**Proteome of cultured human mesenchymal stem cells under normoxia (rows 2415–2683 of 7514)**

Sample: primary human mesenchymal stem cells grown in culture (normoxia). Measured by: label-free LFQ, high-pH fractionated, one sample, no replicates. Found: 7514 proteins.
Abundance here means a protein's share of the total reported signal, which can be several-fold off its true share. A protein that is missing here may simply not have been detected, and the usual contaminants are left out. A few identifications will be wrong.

gene,name,abundance (ppm)
POLR1C,DNA-directed RNA polymerases I and III subunit RPAC1,40
ACAD9,"Complex I assembly factor ACAD9, mitochondrial",40
MPG,DNA-3-methyladenine glycosylase,40
MAGED1,Melanoma-associated antigen D1,40
GNL2,Nucleolar GTP-binding protein 2,40
NCAPG,Condensin complex subunit 3,40
HDAC2,Histone deacetylase 2,40
STK24,Serine/threonine-protein kinase 24,40
SYNPO,Synaptopodin,40
TOR1AIP2,Torsin-1A-interacting protein 2,40
SMARCE1,SWI/SNF-related matrix-associated actin-dependent regulator of chromatin subfamily E member 1,40
LMAN2,Vesicular integral-membrane protein VIP36,40
RPL22L1,Ribosomal protein eL22-like,40
CPSF2,Cleavage and polyadenylation specificity factor subunit 2,40
BPTF,Nucleosome-remodeling factor subunit BPTF,40
NDUFA8,NADH dehydrogenase [ubiquinone] 1 alpha subcomplex subunit 8,40
MYO5A,Unconventional myosin-Va,40
RNPS1,RNA-binding protein with serine-rich domain 1,40
BYSL,Bystin,40
TXNDC9,Thioredoxin domain-containing protein 9,39
BAG5,BAG family molecular chaperone regulator 5,39
NUBP2,Cytosolic Fe-S cluster assembly factor NUBP2,39
VPS41,Vacuolar protein sorting-associated protein 41 homolog,39
BUD31,Protein BUD31 homolog,39
TAB1,TGF-beta-activated kinase 1 and MAP3K7-binding protein 1,39
PSMG1,Proteasome assembly chaperone 1,39
PGP,Glycerol-3-phosphate phosphatase,39
DCK,Deoxycytidine kinase,39
RFC4,Replication factor C subunit 4,39
MRPS26,Small ribosomal subunit protein mS26,39
OPLAH,5-oxoprolinase,39
GLT8D1,Glycosyltransferase 8 domain-containing protein 1,39
COL16A1,Collagen alpha-1(XVI) chain,39
CARMIL1,F-actin-uncapping protein LRRC16A,39
NMD3,60S ribosomal export protein NMD3,39
EXOC8,Exocyst complex component 8,39
FAS,Tumor necrosis factor receptor superfamily member 6,39
ATP6V1D,V-type proton ATPase subunit D,39
FMR1,Fragile X messenger ribonucleoprotein 1,39
USP39,Ubiquitin carboxyl-terminal hydrolase 39,39
PTK7,Inactive tyrosine-protein kinase 7,39
NUP35,Nucleoporin NUP35,39
TMEM119,Transmembrane protein 119,39
DNPH1,5-hydroxymethyl-dUMP N-hydrolase,39
FADD,FAS-associated death domain protein,39
DIPK2A,Divergent protein kinase domain 2A,39
SMN1,Survival motor neuron protein,39
VPS37A,Vacuolar protein sorting-associated protein 37A,39
TIGAR,"Fructose-2,6-bisphosphatase TIGAR",39
POLR1G,DNA-directed RNA polymerase I subunit RPA34,38
USP24,Ubiquitin carboxyl-terminal hydrolase 24,38
MAVS,Mitochondrial antiviral-signaling protein,38
ANKRD13A,Ankyrin repeat domain-containing protein 13A,38
UBAP2,Ubiquitin-associated protein 2,38
COG7,Conserved oligomeric Golgi complex subunit 7,38
LAMTOR5,Ragulator complex protein LAMTOR5,38
NOC2L,Nucleolar complex protein 2 homolog,38
COG1,Conserved oligomeric Golgi complex subunit 1,38
PARN,Poly(A)-specific ribonuclease PARN,38
COMMD2,COMM domain-containing protein 2,38
FAHD2A,"Oxaloacetate tautomerase FAHD2A, mitochondrial",38
LAMTOR3,Ragulator complex protein LAMTOR3,38
PHF3,PHD finger protein 3,38
CPSF3,Cleavage and polyadenylation specificity factor subunit 3,38
VPS26B,Vacuolar protein sorting-associated protein 26B,38
RUFY2,RUN and FYVE domain-containing protein 2,38
RHEB,GTP-binding protein Rheb,38
DIP2B,Disco-interacting protein 2 homolog B,38
MTMR6,"Phosphatidylinositol-3,5-bisphosphate 3-phosphatase MTMR6",38
LARP4B,La-related protein 4B,38
CERCAM,Inactive glycosyltransferase 25 family member 3,38
RAB21,Ras-related protein Rab-21,38
STX4,Syntaxin-4,38
DOCK11,Dedicator of cytokinesis protein 11,38
TAB2,TGF-beta-activated kinase 1 and MAP3K7-binding protein 2,38
ASL,Argininosuccinate lyase,38
TUBGCP2,Gamma-tubulin complex component 2,38
PVR,Poliovirus receptor,38
NIFK,MKI67 FHA domain-interacting nucleolar phosphoprotein,38
NR3C1,Glucocorticoid receptor,38
MME,Neprilysin,38
WIZ,Protein Wiz,38
WDR48,WD repeat-containing protein 48,38
UTP3,Something about silencing protein 10,38
C11orf68,UPF0696 protein C11orf68,38
PCYT2,Ethanolamine-phosphate cytidylyltransferase,38
CDC73,Parafibromin,37
LANCL1,Glutathione S-transferase LANCL1,37
RIPOR1,Rho family-interacting cell polarization regulator 1,37
CHAMP1,Chromosome alignment-maintaining phosphoprotein 1,37
GRIK2,"Glutamate receptor ionotropic, kainate 2",37
PDHX,"Pyruvate dehydrogenase protein X component, mitochondrial",37
HEATR5A,HEAT repeat-containing protein 5A,37
FRMD8,FERM domain-containing protein 8,37
ALDH4A1,"Delta-1-pyrroline-5-carboxylate dehydrogenase, mitochondrial",37
DPP7,Dipeptidyl peptidase 2,37
PPP4C,Serine/threonine-protein phosphatase 4 catalytic subunit,37
GNAQ,Guanine nucleotide-binding protein G(q) subunit alpha,37
UBE4A,Ubiquitin conjugation factor E4 A,37
ADGRE5,Adhesion G protein-coupled receptor E5,37
SNX4,Sorting nexin-4,37
FNTA,Protein farnesyltransferase/geranylgeranyltransferase type-1 subunit alpha,37
TRIM3,Tripartite motif-containing protein 3,37
CYCS,Cytochrome c,37
GRWD1,Glutamate-rich WD repeat-containing protein 1,37
UPF2,Regulator of nonsense transcripts 2,37
BCAP29,B-cell receptor-associated protein 29,37
TIMM50,Mitochondrial import inner membrane translocase subunit TIM50,37
NUP62,Nuclear pore glycoprotein p62,37
ALCAM,CD166 antigen,37
SCRN2,Secernin-2,37
MTX2,Metaxin-2,37
EIF2D,Eukaryotic translation initiation factor 2D,37
PANK4,4'-phosphopantetheine phosphatase,37
VPS52,Vacuolar protein sorting-associated protein 52 homolog,37
SSR3,Translocon-associated protein subunit gamma,37
NDUFV2,"NADH dehydrogenase [ubiquinone] flavoprotein 2, mitochondrial",36
CEMIP2,Cell surface hyaluronidase CEMIP2,36
RPRD1B,Regulation of nuclear pre-mRNA domain-containing protein 1B,36
GIPC1,PDZ domain-containing protein GIPC1,36
USE1,Vesicle transport protein USE1,36
MRPL14,Large ribosomal subunit protein uL14m,36
RNF114,E3 ubiquitin-protein ligase RNF114,36
EMILIN1,EMILIN-1,36
COPS8,COP9 signalosome complex subunit 8,36
CYB5R2,NADH-cytochrome b5 reductase 2,36
SPCS3,Signal peptidase complex subunit 3,36
PDCD4,Programmed cell death protein 4,36
HIBCH,"3-hydroxyisobutyryl-CoA hydrolase, mitochondrial",36
C12orf57,Protein C10,36
SGCD,Delta-sarcoglycan,36
METTL3,N(6)-adenosine-methyltransferase catalytic subunit METTL3,36
YY1,Transcriptional repressor protein YY1,36
DDRGK1,DDRGK domain-containing protein 1,36
DNAJC9,DnaJ homolog subfamily C member 9,36
CTCF,Transcriptional repressor CTCF,36
SNX27,Sorting nexin-27,36
CHMP2A,Charged multivesicular body protein 2a,36
RRP9,U3 small nucleolar RNA-interacting protein 2,36
CUTA,Protein CutA,36
RMDN1,Regulator of microtubule dynamics protein 1,36
WDR12,Ribosome biogenesis protein WDR12,36
LPXN,Leupaxin,36
ENOPH1,Enolase-phosphatase E1,36
NDUFA12,NADH dehydrogenase [ubiquinone] 1 alpha subcomplex subunit 12,36
ZC3H6,Zinc finger CCCH domain-containing protein 6,36
NKRF,NF-kappa-B-repressing factor,36
PSME4,Proteasome activator complex subunit 4,36
RICTOR,Rapamycin-insensitive companion of mTOR,36
FAM91A1,Protein FAM91A1,35
PSMB10,Proteasome subunit beta type-10,35
STAT5A,Signal transducer and activator of transcription 5A,35
SOD2,"Superoxide dismutase [Mn], mitochondrial",35
MRPL38,Large ribosomal subunit protein mL38,35
MYCBP,c-Myc-binding protein,35
PPA2,"Inorganic pyrophosphatase 2, mitochondrial",35
SEPTIN10,Septin-10,35
MEPCE,7SK snRNA methylphosphate capping enzyme,35
ZNF330,Zinc finger protein 330,35
HSP90AB2P,Putative heat shock protein HSP 90-beta 2,35
CLPB,Mitochondrial disaggregase,35
FAHD1,"Oxaloacetate tautomerase FAHD1, mitochondrial",35
MAGOH,Protein mago nashi homolog,35
MTA1,Metastasis-associated protein MTA1,35
FAM136A,Protein FAM136A,35
HGH1,Protein HGH1 homolog,35
HAT1,Histone acetyltransferase type B catalytic subunit,35
ELP2,Elongator complex protein 2,35
CD151,CD151 antigen,35
VPS18,Vacuolar protein sorting-associated protein 18 homolog,35
NTPCR,Cancer-related nucleoside-triphosphatase,35
RBBP6,E3 ubiquitin-protein ligase RBBP6,35
VPS25,Vacuolar protein-sorting-associated protein 25,35
TACC1,Transforming acidic coiled-coil-containing protein 1,35
LOXL4,Lysyl oxidase homolog 4,35
H2BC12/H2BC12L,Histone H2B type 1-K,35
RAB34,Ras-related protein Rab-34,35
MRPS31,Small ribosomal subunit protein mS31,35
P4HA3,Prolyl 4-hydroxylase subunit alpha-3,35
HIBADH,"3-hydroxyisobutyrate dehydrogenase, mitochondrial",35
IRF2BP1,Interferon regulatory factor 2-binding protein 1,35
VAMP2,Vesicle-associated membrane protein 2,35
NFIC,Nuclear factor 1 C-type,35
SURF6,Surfeit locus protein 6,35
ATP2A3,Sarcoplasmic/endoplasmic reticulum calcium ATPase 3,34
RGS10,Regulator of G-protein signaling 10,34
TM9SF3,Transmembrane 9 superfamily member 3,34
STARD13,StAR-related lipid transfer protein 13,34
USP36,Ubiquitin carboxyl-terminal hydrolase 36,34
GRB2,Growth factor receptor-bound protein 2,34
HLA-C,"HLA class I histocompatibility antigen, C alpha chain",34
BCR,Breakpoint cluster region protein,34
MRPS23,Small ribosomal subunit protein mS23,34
COG3,Conserved oligomeric Golgi complex subunit 3,34
ARHGEF10,Rho guanine nucleotide exchange factor 10,34
NOB1,RNA-binding protein NOB1,34
YRDC,Threonylcarbamoyl-AMP synthase,34
PATL1,Protein PAT1 homolog 1,34
ZMPSTE24,CAAX prenyl protease 1 homolog,34
SOAT1,Sterol O-acyltransferase 1,34
ARMC6,Armadillo repeat-containing protein 6,34
ATG16L1,Autophagy-related protein 16-1,34
AQR,RNA helicase aquarius,34
MAP2K3,Dual specificity mitogen-activated protein kinase kinase 3,34
PRKCD,Protein kinase C delta type,34
NMT2,Glycylpeptide N-tetradecanoyltransferase 2,34
CSTF2,Cleavage stimulation factor subunit 2,34
TMTC3,Protein O-mannosyl-transferase TMTC3,34
TF,Serotransferrin,34
AAMDC,Mth938 domain-containing protein,34
PYCR3,Pyrroline-5-carboxylate reductase 3,34
MRPL15,Large ribosomal subunit protein uL15m,34
FYB1,FYN-binding protein 1,34
MICU1,"Calcium uptake protein 1, mitochondrial",34
NOP10,H/ACA ribonucleoprotein complex subunit 3,34
MLEC,Malectin,34
UTP18,U3 small nucleolar RNA-associated protein 18 homolog,34
MCRIP1,Mapk-regulated corepressor-interacting protein 1,34
SRRM1,Serine/arginine repetitive matrix protein 1,34
VPS45,Vacuolar protein sorting-associated protein 45,34
PGRMC2,Membrane-associated progesterone receptor component 2,34
ACSS2,"Acetyl-coenzyme A synthetase, cytoplasmic",34
LACTB,"Serine beta-lactamase-like protein LACTB, mitochondrial",34
KRR1,KRR1 small subunit processome component homolog,34
DLAT,"Dihydrolipoyllysine-residue acetyltransferase component of pyruvate dehydrogenase complex, mitochondrial",34
OBSL1,Obscurin-like protein 1,34
PHIP,PH-interacting protein,34
RBBP9,Serine hydrolase RBBP9,34
LACC1,Purine nucleoside phosphorylase LACC1,34
UBL4A,Ubiquitin-like protein 4A,34
SLC12A4,Solute carrier family 12 member 4,34
CSTF2T,Cleavage stimulation factor subunit 2 tau variant,34
FAM3C,Protein FAM3C,34
ALG5,Dolichyl-phosphate beta-glucosyltransferase,34
RPE,Ribulose-phosphate 3-epimerase,34
DTX3L,E3 ubiquitin-protein ligase DTX3L,34
SH3GLB2,Endophilin-B2,34
POLR3A,DNA-directed RNA polymerase III subunit RPC1,34
GPKOW,G-patch domain and KOW motifs-containing protein,34
CHERP,Calcium homeostasis endoplasmic reticulum protein,33
PLPBP,Pyridoxal phosphate homeostasis protein,33
STRBP,Spermatid perinuclear RNA-binding protein,33
QRICH1,Transcriptional regulator QRICH1,33
KIF11,Kinesin-like protein KIF11,33
CCS,Copper chaperone for superoxide dismutase,33
MPI,Mannose-6-phosphate isomerase,33
UBQLN1,Ubiquilin-1,33
TFCP2,Alpha-globin transcription factor CP2,33
PTGES2,Prostaglandin E synthase 2,33
SCAF11,Protein SCAF11,33
TRMT6,tRNA (adenine(58)-N(1))-methyltransferase non-catalytic subunit TRM6,33
PPP1R12C,Protein phosphatase 1 regulatory subunit 12C,33
NIPBL,Nipped-B-like protein,33
ZRANB2,Zinc finger Ran-binding domain-containing protein 2,33
DNAAF5,Dynein axonemal assembly factor 5,33
CHID1,Chitinase domain-containing protein 1,33
ITSN2,Intersectin-2,33
TNRC18,Trinucleotide repeat-containing gene 18 protein,33
UCK2,Uridine-cytidine kinase 2,33
MICALL1,MICAL-like protein 1,33
CERS2,Ceramide synthase 2,33
PARP14,Protein mono-ADP-ribosyltransferase PARP14,33
ALG1,Chitobiosyldiphosphodolichol beta-mannosyltransferase,33
CAMK2G,Calcium/calmodulin-dependent protein kinase type II subunit gamma,33
DDX54,ATP-dependent RNA helicase DDX54,33
XAB2,Pre-mRNA-splicing factor SYF1,33
TRNT1,"CCA tRNA nucleotidyltransferase 1, mitochondrial",33
NCEH1,Neutral cholesterol ester hydrolase 1,33
NCOA7,Nuclear receptor coactivator 7,33